## SM 31:0

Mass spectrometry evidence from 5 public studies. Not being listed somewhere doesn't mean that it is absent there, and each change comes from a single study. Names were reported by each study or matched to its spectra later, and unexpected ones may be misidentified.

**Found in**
* blood plasma (Homo sapiens) | 2 studies
* Huh-7 Lok cells (Homo sapiens) | 2 studies
* Huh7 cells (Homo sapiens) | 1 study
* adipose stem cells (Homo sapiens) | 1 study